**H1-1 (Histone H1.1) in Rattus norvegicus**

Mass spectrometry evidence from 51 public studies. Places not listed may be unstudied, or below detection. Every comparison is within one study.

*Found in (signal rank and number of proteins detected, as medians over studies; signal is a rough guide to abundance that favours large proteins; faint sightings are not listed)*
- INS-1 832/13 cells	#36 of 3200 (1 study)
- INS-1 cells	#47 of 5000 (1 study)
- spleen	#61 of 2600 (1 study)
- lung	#96 of 5100 (3 studies, 34 to 400)
- testis	#94 of 3000 (4 studies, 39 to 150)
- heart primordium	#180 of 7200 (1 study)
- Sertoli cells	#200 of 4400 (1 study)
- spermatocytes	#220 of 4300 (1 study)
- thymus	#220 of 3800 (1 study)
- spermatids	#260 of 4200 (1 study)
- astrocytes	#250 of 3700 (1 study)
- primitive heart tube	#440 of 7100 (1 study)
- INS-1E cells	#480 of 6300 (2 studies, 31 to 930)
- ovary	#310 of 2400 (1 study)
- RCS cells	#480 of 3400 (1 study)
- spinal cord	#570 of 4600 (2 studies, 360 to 780)
- atrial cardiomyocytes	#660 of 4400 (1 study)
- skeletal muscle	#520 of 2600 (2 studies, 130 to 910)
- cerebellum molecular layer	#840 of 5100 (1 study)
- kidney	#790 of 4000 (6 studies, 160 to 2000)
- glomerulus	#1100 of 6200 (1 study)
- cardiomyocytes	#890 of 4000 (3 studies, 610 to 1300)
- ependymal cells	#580 of 1100 (1 study)
- heart	#1000 of 3400 (6 studies, 390 to 3000)
- skin	#500 of 780 (1 study)
- brain	#1000 of 3100 (4 studies, 250 to 1900)
- heart ventricle	#890 of 2100 (1 study)
- biotube graft	#780 of 1600 (1 study)
- kidney tubules	#1600 of 5900 (1 study)
- cerebellar white matter	#1500 of 4900 (1 study)
- liver	#1100 of 2500 (4 studies, 180 to 1400)
- left atrium	#1800 of 5600 (1 study)
- heart left ventricle	#1400 of 3000 (2 studies, 1100 to 1800)
- bone marrow mesenchymal stromal cells	#2500 of 7300 (1 study)
- NR8383 cells	#2300 of 6000 (1 study)
- cardiomyocyte-neuron co-culture	#1500 of 2500 (1 study)
- left ventricle	#2200 of 5400 (1 study)
- right atrium	#2400 of 5700 (1 study)
- neurointermediate lobe of pituitary	#2900 of 7400 (2 studies, 1700 to 4000)
- right ventricle	#2600 of 5300 (1 study)
- cortical neurons	#2600 of 4700 (1 study)
- submandibular gland	#2700 of 4700 (1 study)
- trigeminal ganglion	#3300 of 4800 (1 study)

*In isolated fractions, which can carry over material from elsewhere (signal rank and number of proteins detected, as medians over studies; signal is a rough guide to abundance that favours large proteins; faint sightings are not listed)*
- INS-1E cells, membranes	#6 of 9300 (1 study)
- INS-1E cells, nucleus	#19 of 9300 (1 study)
- spermatids, manchette	#69 of 1700 (1 study)
- forebrain, nucleus	#100 of 850 (1 study)

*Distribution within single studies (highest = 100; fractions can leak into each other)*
- spleen 100, testis 70, lung 21, heart 11, down to brain 2
- lung 100, testis 87, skeletal muscle 51, kidney 43
- testis 100, kidney 23, liver 14, brain 7
- microvascular fragment spheroids 100, angiotumoroids 40, tumor cell spheroids 35
- fractions of INS-1E cells: nucleus 100, membranes 78, whole 38, cytoplasm 1

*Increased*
- right cerebral cortex of adult rats | MCAO with 7 days reperfusion vs sham | 2.9× (n=4)
- right cerebral cortex of adult rats | MCAO with 14 days reperfusion vs sham | 2.7× (n=4)
- liver microsomal fraction of adult male Wistar rats | amphetamine (4 mg/kg daily, 10 days) vs saline control | 4.9× (n=3)
- rat RCS chondrosarcoma cells | Torin1 vs untreated, Fam134a knockout | 1.6× (n=4)

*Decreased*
- angiotumoroids of primary rat breast tumor cells co-cultured with adipose-derived microvascular fragments in low-attachment culture vs spheroids of rat adipose-derived microvascular fragments grown in low-attachment culture | angiotumoroid (tumor cells plus microvascular fragments) vs microvascular fragment spheroid | 2.1× (n=4)

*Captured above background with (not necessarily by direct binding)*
- pull-downs from primary rat cortical neuron cultures | Lys63-ubiquitin pull-down vs control pull-down | 6× (n=3)

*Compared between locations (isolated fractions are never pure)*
- Rattus norvegicus INS-1E cells | cytoplasm vs total lysate | 76× lower (n=3)
- Rattus norvegicus INS-1E cells | membrane fraction vs total lysate | 1.6× higher (n=3)
- Rattus norvegicus INS-1E cells | nucleus vs total lysate | 2.5× higher (n=3)
- Rattus norvegicus | kidney vs lung | 2× lower (n=8, technical repeats)
- Rattus norvegicus | kidney vs liver | 1.7× higher (n=3)
- Rattus norvegicus | lung vs kidney | 2.1× higher (n=4)
- Rattus norvegicus | testis vs liver, both fresh frozen | 17× higher (n=4)
- Rattus norvegicus | testis vs kidney | 2.1× higher (n=4)
- Rattus norvegicus | testis vs liver | 8.3× higher (n=3)